## Pericentrin (Pcnt) in Mus musculus [P48725]

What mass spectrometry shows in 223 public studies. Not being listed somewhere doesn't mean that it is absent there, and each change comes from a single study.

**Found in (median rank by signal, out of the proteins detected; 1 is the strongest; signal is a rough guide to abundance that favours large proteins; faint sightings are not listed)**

- Th17 cells — rank 200 of 6000 (1 study)
- cortical GFP-negative cells — rank 300 of 3900 (2 studies, 180 to 420)
- MH22a cells — rank 570 of 6300 (1 study)
- diaphragm — rank 560 of 6100 (1 study)
- B16-F10 cells — rank 820 of 7400 (1 study)
- activated CD4+ T cells — rank 660 of 4600 (2 studies, 610 to 710)
- ML-1 cells — rank 820 of 7000 (1 study)
- lymph node T cells — rank 860 of 7000 (1 study)
- Th2 cells — rank 1100 of 7200 (2 studies, 850 to 1300)
- colon epithelium (Mus musculus with Citrobacter rodentium) — rank 1100 of 6300 (1 study)
- naive CD4+ T cells — rank 870 of 4200 (2 studies, 670 to 1100)
- alveolar type 2 cells — rank 930 of 3700 (1 study)
- cardiomyocytes — rank 930 of 3500 (2 studies, 430 to 1400)
- blood progenitor cells — rank 1400 of 8300 (1 study)
- kidney glomerulus — rank 1700 of 8800 (1 study)
- B cells — rank 1400 of 6000 (3 studies, 240 to 1500)
- spleen B cells — rank 1400 of 5900 (2 studies, 1100 to 1700)
- spermatogonia — rank 1700 of 7300 (1 study)
- glomeruli — rank 2000 of 9700 (1 study)
- embryo head — rank 1800 of 7400 (1 study)
- preMegE bone marrow progenitors — rank 1400 of 4200 (1 study)
- T cells — rank 1700 of 6100 (3 studies, 810 to 3000)
- preCFU-E bone marrow progenitors — rank 1500 of 4400 (1 study)
- E0771 cells — rank 1700 of 6000 (1 study)
- NIH-3T3 cells — rank 1800 of 6200 (4 studies, 1000 to 4200)
- activated splenocytes — rank 1600 of 5000 (1 study)
- lung adenocarcinoma cells — rank 1700 of 5500 (1 study)
- somites — rank 2000 of 7500 (1 study)
- colon epithelial cells — rank 1900 of 6800 (3 studies, 1200 to 3200)
- AML cells — rank 1800 of 5600 (1 study)
- CGR8 cells — rank 1900 of 6000 (1 study)
- femur — rank 2000 of 6200 (1 study)
- heart left ventricle — rank 1600 of 4000 (2 studies, 1500 to 1800)
- cardiac outflow tract — rank 2000 of 6200 (1 study)
- posterior presomitic mesoderm — rank 2200 of 7400 (1 study)
- head — rank 2000 of 5800 (1 study)
- cortical neurons — rank 1900 of 5200 (2 studies, 460 to 3300)
- activated B cells — rank 2300 of 7800 (2 studies, 2100 to 2500)
- embryo — rank 2000 of 5700 (1 study)
- forebrain — rank 2300 of 7600 (1 study)
- N9 microglia — rank 2100 of 6300 (1 study)
- pelvis — rank 2100 of 6100 (1 study)
- anterior presomitic mesoderm — rank 2400 of 7500 (1 study)
- embryonic stem cells — rank 2000 of 5300 (20 studies, middle half 1600 to 2300)
- spermatocytes — rank 2300 of 7000 (1 study)
- fibroblasts — rank 2200 of 6400 (2 studies, 2000 to 2400)
- soleus muscle — rank 2000 of 5000 (3 studies, 1300 to 2200)
- MutuDC cells — rank 2300 of 6400 (1 study)
- bone marrow-derived macrophages — rank 2300 of 6300 (4 studies, 1100 to 4200)
- glomerular endothelial cells — rank 1800 of 4000 (1 study)
- induced regulatory T cells — rank 1800 of 3800 (1 study)
- spinal cord macrophages — rank 2700 of 8400 (1 study)
- forearm bone — rank 2400 of 6400 (1 study)
- cytotoxic T cells — rank 2400 of 6600 (5 studies, 1600 to 2900)
- round spermatids — rank 2500 of 7000 (1 study)
- quadriceps muscle — rank 2000 of 4200 (2 studies, 1800 to 2200)
- mesangial cells — rank 1800 of 3500 (1 study)
- mIMCD-3 cells — rank 2200 of 5100 (2 studies, 1600 to 2800)
- microglia — rank 2500 of 6300 (7 studies, 1000 to 3000)
- rectus femoris muscle — rank 1600 of 2700 (1 study)
- IMG microglial cells — rank 2800 of 7700 (2 studies, 2100 to 3600)
- ovary — rank 2700 of 6900 (2 studies, 1700 to 3700)
- Ba/F3 cells — rank 2400 of 5300 (2 studies, 1800 to 3000)
- pericytes — rank 2500 of 5000 (1 study)
- skeletal muscle — rank 2200 of 3800 (5 studies, 1100 to 3900)
- full-grown oocytes — rank 2200 of 3800 (2 studies, 2100 to 2300)
- subcutaneous white adipose tissue — rank 3000 of 7100 (2 studies, 2700 to 3400)
- epididymal white adipose tissue — rank 2800 of 5900 (2 studies, 1400 to 4200)
- CD4+ T cells — rank 3100 of 7100 (6 studies, 910 to 4200)
- gastruloids — rank 2700 of 5000 (1 study)
- heart — rank 2500 of 4300 (10 studies, middle half 2200 to 3000)
- bone marrow inflammatory monocytes — rank 3100 of 6700 (1 study)
- embryonic fibroblasts — rank 3100 of 6600 (14 studies, middle half 1700 to 3500)
- intestinal crypts — rank 2500 of 4100 (1 study)
- liver — rank 3300 of 7000 (10 studies, middle half 3000 to 4500)
- mast cells — rank 3200 of 6600 (1 study)
- large intestine — rank 3400 of 7300 (1 study)
- calvaria — rank 2700 of 4600 (1 study)
- CD8+ T cells — rank 3300 of 6800 (10 studies, middle half 2200 to 4000)
- Hepa 1-6 cells — rank 3500 of 7800 (1 study)
- small intestine — rank 2900 of 5200 (1 study)
- pluripotent stem cells — rank 3400 of 7000 (1 study)
- blastocyst — rank 2900 of 5100 (2 studies, 2500 to 3300)
- kidney — rank 3500 of 7400 (4 studies, 3100 to 5700)
- stomach — rank 3400 of 7100 (1 study)
- glomerulus — rank 2700 of 4100 (2 studies)
- hepatoma cells — rank 3900 of 8600 (1 study)
- testis — rank 3800 of 7800 (4 studies, 390 to 4700)
- bone marrow — rank 3800 of 7600 (2 studies, 3000 to 4600)
- peritoneal mast cells — rank 3000 of 4700 (1 study)
- astrocytes — rank 3700 of 6800 (2 studies, 2800 to 4600)
- pancreatic cancer cells — rank 3800 of 7100 (1 study)
- bEnd.3 cells — rank 3300 of 5600 (1 study)
- mini-oocytes — rank 3500 of 6000 (1 study)
- gonadal adipose tissue — rank 3600 of 6400 (1 study)
- cortical astrocytes — rank 3700 of 6500 (1 study)
- lung — rank 3700 of 6600 (11 studies, middle half 2700 to 4200)
- NSC-34 cells — rank 3700 of 6300 (1 study)
- iKras PDAC cells — rank 3300 of 5100 (1 study)
- peritoneal exudate cells — rank 3200 of 4700 (1 study)
- immortalized bone marrow-derived macrophages — rank 3400 of 5100 (1 study)
- LLC cells — rank 3600 of 5500 (1 study)
- neocortex — rank 3500 of 5100 (1 study)
- thoracic aorta — rank 4300 of 7900 (1 study)
- hippocampus — rank 3900 of 6600 (2 studies, 3200 to 4700)
- spleen — rank 4400 of 8100 (7 studies, 990 to 5300)
- brain — rank 4500 of 8400 (4 studies, 1600 to 5100)
- MIN6 cells — rank 4600 of 8300 (1 study)
- hematopoietic progenitor cells — rank 4100 of 6600 (1 study)
- splenic red pulp macrophages — rank 4100 of 6400 (1 study)
- B16 cells — rank 3800 of 5600 (1 study)
- γδT17 cells — rank 4000 of 6100 (1 study)
- pancreas — rank 4600 of 7400 (2 studies, 4100 to 5200)
- muscle stem cells — rank 4500 of 6900 (1 study)
- kidney tubules — rank 4500 of 6600 (1 study)
- striatum — rank 5200 of 8800 (1 study)
- C2C12 cells — rank 4800 of 7200 (1 study)
- thymus — rank 5100 of 7900 (2 studies, 5000 to 5200)
- peritoneal macrophages — rank 4800 of 6800 (1 study)
- podocytes — rank 5000 of 7400 (1 study)

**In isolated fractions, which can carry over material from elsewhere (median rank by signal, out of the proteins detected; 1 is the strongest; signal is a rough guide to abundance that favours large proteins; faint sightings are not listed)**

- embryonic stem cells, mitotic chromosomes — rank 130 of 3100 (1 study)
- pluripotent stem cells, chromatin — rank 740 of 5600 (1 study)
- embryonic stem cells, chromatin — rank 980 of 4200 (3 studies, 900 to 2200)
- embryonic stem cells, nucleus — rank 1300 of 4900 (2 studies, 830 to 1800)

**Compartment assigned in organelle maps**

- mitochondrion (UniProt gives cytoplasm and cytoskeleton) — cortical neurons

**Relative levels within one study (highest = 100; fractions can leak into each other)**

- glomerular endothelial cells 100, mesangial cells 90, podocytes 32
- microglia 100, cultured microglia 7, BV-2 cells 3

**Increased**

- mouse oocytes and preimplantation embryos | 8-cell embryo vs 4-cell embryo | 1.5× (n=3)
- membrane fraction of bone marrow cells from INR leukemic mice cultured ex vivo | methyl beta-cyclodextrin (6 h) vs vehicle | 1.6× (n=3)
- mouse E14Tg2a embryonic stem cells | 2iL to serum/LIF for 1 day vs 2iL | 1.6× (n=3)
- intestinal epithelial cells isolated from the colon of mice | wild-type Citrobacter rodentium infection vs uninfected | 1.5× (n=2)
- distant normal liver tissue of mice with hepatocellular carcinoma | HCC recurrence vs no recurrence | 3.7× (n=7)
- mouse embryonic fibroblast (MEF) cells | osmotic stress (sucrose 450 mosm/L, 24 h) vs control medium, both Bpgm knockdown | 1.6× (n=5)
- mouse NIH-3T3 fibroblasts | valinomycin vs vehicle | quantified only in Valinomycin (n=3)
- oocytes isolated from mouse ovaries | postnatal day 5 vs day 2 | 1.7× (n=6)

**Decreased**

- primary B cells from mouse lymph nodes, activated in culture | LPS + IL-4 stimulation vs naive | 2.2× (n=3)
- primary B cells from mouse lymph nodes | activated vs naive | 1.7× (n=3)
- CD19+ B cells sorted from lymph nodes of adult C57BL/6 mice | LPS and IL-4 (24 h) vs naive | 1.5× (n=3)
- B cells purified from lymph nodes of adult C57BL/6 mice | anti-CD40 (40 h) vs naive | 1.9× (n=3)
- B cells purified from lymph nodes of adult C57BL/6 mice | anti-CD40 + IL-4 (40 h) vs naive | 1.7× (n=3)
- B cells purified from lymph nodes of adult C57BL/6 mice | anti-IgM (40 h) vs naive | 1.8× (n=3)
- B cells purified from lymph nodes of adult C57BL/6 mice | anti-IgM + anti-CD40 (40 h) vs naive | 2.2× (n=3); this study has 2 more such comparisons
- CD8 T cells from spleen of mice | Ant2 knockout vs wild type | quantified only in Wild type (n=5)
- cultured primary mouse mast cells | IgE and IL-4 vs untreated | 1.7× (n=4)
- cultured primary mouse mast cells | IL-4 and IL-33 vs untreated | 1.5× (n=4)
- cultured primary mouse mast cells | IgE, IL-4 and IL-33 vs untreated | 2.3× (n=4)
- oocyte-like cells (mini-oocytes) induced in culture from mouse embryonic stem cells vs fully grown oocytes collected from ovaries of mice | 4F mini-oocytes (day 21) vs in vivo fully grown oocytes | 2.5× (n=3)
- oocyte-like cells (mini-oocytes) induced in culture from mouse embryonic stem cells vs fully grown oocytes collected from ovaries of mice | 8F mini-oocytes (day 21) vs in vivo fully grown oocytes | 2.7× (n=3)
- primary hepatocytes isolated from liver of adult male C57BL/6NTac mice and 2D-cultured vs liver of adult male C57BL/6NTac mice | 24 h 2D culture of primary hepatocytes vs whole liver | quantified only in Liver (n=8)
- subcutaneous white adipose tissue of male C57BL/6J mice | cold (5 °C) vs thermoneutral (30 °C), 3 weeks | 1.6× (n=5)

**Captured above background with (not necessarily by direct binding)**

- anti-FLAG pull-downs from Eif4a2-knockout mouse embryonic stem cells | FLAG-Eif4a2 isoform 1 pull-down vs empty FLAG vector | 63× (n=3)
- anti-FLAG pull-downs from Eif4a2-knockout mouse embryonic stem cells | FLAG-Eif4a2 PTC pull-down vs empty FLAG vector | 36× (n=3)
- anti-KLF5 and control IgG immunoprecipitations from mouse E14 embryonic stem cells | KLF5 antibody pull-down vs IgG control | quantified only in ESC KLF5 (n=3)
- streptavidin pull-downs of biotinylated proteins from mouse im-PSC-C2 pancreatic fibroblasts | BirA*-GIT1 proximity labelling vs BirA* alone | 2.4× (n=3)
- streptavidin pull-downs of biotinylated proteins from mouse im-PSC-C2 pancreatic fibroblasts | BirA*-TRIP6 proximity labelling vs BirA* alone | 2.3× (n=3)

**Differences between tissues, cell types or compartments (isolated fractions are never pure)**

- Mus musculus | brain capillary fraction vs whole brain lysate | 1.8× higher (n=4)
- Mus musculus | GFP-positive interneurons vs GFP-negative cells, both sham | 3.1× lower (n=6)
- Mus musculus | kidney vs brain | 1.6× higher (n=2)
- Mus musculus nuclear extract | kidney vs liver, ZT7 | 2.4× higher (n=3)
- Mus musculus | liver vs brain | 1.4× higher (n=2)
- Mus musculus nuclear extract | lung vs liver, ZT10 | 2.9× higher (n=3)
- Mus musculus | podocytes vs endothelial cells | 2.6× lower (n=5)
- Mus musculus T-cell blasts | TIS vs parental cell lysate | 4.1× higher (n=3)
- Mus musculus T-cell blasts | TIS vs parental cell lysate | 20× higher (n=3)

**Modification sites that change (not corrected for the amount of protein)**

- S1437 phosphorylation (P48725): mouse 3T3-L1 adipocytes differentiated in culture | dexamethasone vs untreated, both insulin-stimulated | 1.9× higher (n=4)
- S1437 phosphorylation (P48725): mouse 3T3-L1 adipocytes differentiated in culture | dexamethasone vs untreated, both unstimulated | 1.7× higher (n=4)
- S1437 phosphorylation (P48725): mouse Ba/F3 pro-B cells expressing JAK2 V617F | Ybx1 shRNA knockdown vs non-targeting shRNA | 1.5× lower (n=4)
- S1437 phosphorylation (P48725): Erk1-knockout, Erk2-null mouse embryonic stem cells expressing analogue-sensitive Erk2 Q103A and inducible cRAF-ErT2 | 4OHT induction of cRAF-ErT2 (2 h) vs non-induced, both with DMSO | 1.7× higher (n=3)
- S1437 phosphorylation (P48725): Erk1-knockout, Erk2-null mouse embryonic stem cells expressing analogue-sensitive Erk2 Q103A and inducible cRAF-ErT2 | 1-NM-PP1 vs DMSO pretreatment, both with 4OHT induction | 1.5× lower (n=3)
- S1437 phosphorylation (P48725): liver of mice | long-acting glucagon analogue vs vehicle, chow diet | 1.6× higher (n=4)
- S1437 phosphorylation (P48725): mouse NIH3T3 cell clones stably expressing human Erk1 | day 3 vs day 1 after plating, Erk1 R84S | 1.8× higher (n=3)
- S1860 phosphorylation (P48725): Erk1-knockout, Erk2-null mouse embryonic stem cells expressing analogue-sensitive Erk2 Q103A and inducible cRAF-ErT2 | 4OHT induction of cRAF-ErT2 (2 h) vs non-induced, both with DMSO | 1.3× lower (n=3)
- S2014 phosphorylation (P48725): Erk1-knockout, Erk2-null mouse embryonic stem cells expressing analogue-sensitive Erk2 Q103A and inducible cRAF-ErT2 | 4OHT induction of cRAF-ErT2 (2 h) vs non-induced, both with DMSO | 2.3× higher (n=3)
- S2838 phosphorylation (P48725): mouse Ba/F3 pro-B cells expressing JAK2 | EPO vs untreated, wild-type JAK2 | 10× higher (n=4)
- S2838 phosphorylation (P48725): mouse Ba/F3 pro-B cells expressing JAK2 | ruxolitinib and EPO vs EPO alone, wild-type JAK2 | 3.4× lower (n=4)